== Rattus norvegicus Large ribosomal subunit protein uL22 (Rpl17) ==

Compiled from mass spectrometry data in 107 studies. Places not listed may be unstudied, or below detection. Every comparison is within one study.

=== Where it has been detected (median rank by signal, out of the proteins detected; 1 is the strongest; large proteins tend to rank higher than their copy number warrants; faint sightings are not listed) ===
heart primordium [no. 86 of 7200 (1 study)]
primitive heart tube [no. 140 of 7100 (1 study)]
cultured neuronal cells [no. 150 of 6300 (1 study)]
INS-1 cells [no. 160 of 5000 (1 study)]
glomerulus [no. 210 of 6200 (1 study)]
kidney tubules [no. 220 of 5900 (1 study)]
bone marrow mesenchymal stromal cells [no. 280 of 7300 (1 study)]
submandibular gland [no. 270 of 4700 (1 study)]
INS-1E cells [no. 330 of 6300 (2 studies, 92 to 570)]
INS-1 832/13 cells [no. 240 of 3200 (1 study)]
spleen [no. 220 of 2600 (1 study)]
PC12 cells [no. 300 of 3600 (3 studies, 280 to 390)]
ovary [no. 240 of 2400 (1 study)]
thymus [no. 310 of 3800 (1 study)]
RCS cells [no. 290 of 3400 (1 study)]
cardiac fibroblasts [no. 310 of 2800 (1 study)]
astrocytes [no. 290 of 2200 (2 studies, 230 to 350)]
lung [no. 450 of 5100 (3 studies, 370 to 710)]
liver [no. 360 of 3000 (12 studies, middle half 280 to 540)]
testis [no. 380 of 3000 (4 studies, 340 to 420)]
skeletal muscle [no. 360 of 2600 (2 studies, 330 to 380)]
atrial cardiomyocytes [no. 510 of 4400 (1 study)]
cardiomyocytes [no. 480 of 3500 (4 studies, 280 to 820)]
kidney [no. 520 of 4000 (6 studies, 420 to 690)]
left ventricle [no. 610 of 5400 (1 study)]
NR8383 cells [no. 510 of 3700 (2 studies, 300 to 720)]
biotube graft [no. 340 of 1600 (1 study)]
cortical neurons [no. 520 of 3300 (2 studies, 300 to 740)]
primary hepatocytes [no. 430 of 2200 (1 study)]
right atrium [no. 710 of 5700 (1 study)]
right ventricle [no. 610 of 3200 (2 studies, 490 to 730)]
left atrium [no. 820 of 5600 (1 study)]
cardiomyocyte-neuron co-culture [no. 570 of 2500 (1 study)]
blood [no. 430 of 1400 (1 study)]
medial amygdala [no. 790 of 4500 (1 study)]
lateral septum [no. 740 of 3800 (1 study)]
oligodendrocyte precursor cells [no. 710 of 3400 (1 study)]
muscle [no. 460 of 1400 (1 study)]
hippocampus [no. 890 of 4400 (9 studies, middle half 610 to 1400)]
heart ventricle [no. 630 of 2100 (1 study)]
frontal cortex [no. 1000 of 5800 (2 studies, 710 to 1400)]
liver microtissues [no. 410 of 880 (1 study)]
heart [no. 660 of 2100 (13 studies, middle half 490 to 910)]
brain [no. 820 of 3200 (9 studies, middle half 710 to 1100)]
periodontal ligament [no. 380 of 600 (1 study)]
heart left ventricle [no. 900 of 3300 (4 studies, 620 to 1300)]
medial prefrontal cortex [no. 1100 of 4500 (1 study)]
cochlea [no. 780 of 2000 (1 study)]
tibialis anterior muscle [no. 450 of 640 (1 study)]
neurointermediate lobe of pituitary [no. 1600 of 7400 (2 studies, 1400 to 1700)]
neocortex [no. 1000 of 3300 (1 study)]
colon [no. 800 of 1800 (1 study)]
C6 cells [no. 610 of 1100 (2 studies, 330 to 890)]
spinal cord [no. 1400 of 5500 (4 studies, 470 to 3100)]
NR8383 macrophages [no. 710 of 1300 (1 study)]
nucleus accumbens [no. 1700 of 5900 (2 studies, 1400 to 1900)]
cerebellar white matter [no. 1600 of 4900 (1 study)]
cerebellum molecular layer [no. 2000 of 5100 (1 study)]
Sertoli cells [no. 1800 of 4400 (1 study)]
trigeminal ganglion [no. 2000 of 4800 (1 study)]
prostate [no. 2000 of 3900 (1 study)]
spermatids [no. 2300 of 4200 (1 study)]
spermatocytes [no. 2400 of 4300 (1 study)]

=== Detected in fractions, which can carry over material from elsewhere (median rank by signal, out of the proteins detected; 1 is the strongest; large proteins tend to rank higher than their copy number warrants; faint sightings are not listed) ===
INS-1E cells, nucleus [no. 35 of 9300 (1 study)]
liver, microsomes [no. 37 of 5400 (1 study)]
INS-1E cells, membranes [no. 56 of 9300 (1 study)]
INS-1E cells, cytoplasm [no. 190 of 6800 (1 study)]
spermatids, manchette [no. 98 of 1700 (1 study)]
L6 myoblasts, membranes [no. 340 of 6200 (1 study)]
forebrain, nucleus [no. 130 of 850 (1 study)]
brain, synaptic vesicles [no. 280 of 3200 (1 study)]
cultured neuronal cells, culture medium [no. 340 of 2900 (1 study)]
PC12 cells, culture medium [no. 310 of 1900 (1 study)]
hippocampus, synaptoneurosomes [no. 1000 of 3800 (1 study)]
frontal cortex, synaptosomes [no. 1700 of 6700 (1 study)]

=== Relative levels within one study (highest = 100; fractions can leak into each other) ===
liver 100, spleen 57, skeletal muscle 46, kidney 41, down to brain 23
liver 100, testis 63, kidney 54, brain 34
fractions of INS-1E cells: nucleus 100, membranes 32, whole 24, cytoplasm 19

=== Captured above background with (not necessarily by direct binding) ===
Lys63-ubiquitin pull-down vs control pull-down, in pull-downs from primary rat cortical neuron cultures: 30× (n=3)
Cypher-BioID2 pull-down vs BioID2 alone, in streptavidin pull-downs of biotinylated proteins from neonatal rat ventricular cardiomyocytes expressing BioID2: 2.2× (n=3)

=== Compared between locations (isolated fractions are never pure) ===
synaptic vesicle fraction vs synaptosome fraction, in Rattus norvegicus brain: 5.5× higher (n=3)
brain vs liver, in Rattus norvegicus: 2.7× lower (n=3)
defect callus with scaffold vs contralateral bone, diabetic rats, 21 days, in femoral bone tissue of rats: 1.5× higher (n=4)
cytoplasm vs total lysate, in Rattus norvegicus INS-1E cells: 1.6× lower (n=3)
nucleus vs total lysate, in Rattus norvegicus INS-1E cells: 4.1× higher (n=3)
kidney vs liver, in Rattus norvegicus: 1.9× lower (n=3)
left atrium vs left ventricle, in heart tissue of rats: 1.8× lower (n=3)
liver vs brain, in Rattus norvegicus: 4.1× higher (n=8, technical repeats)
skeletal muscle vs liver, both fresh frozen, in Rattus norvegicus: 2.7× lower (n=4)
testis vs liver, both fresh frozen, in Rattus norvegicus: 1.9× lower (n=4)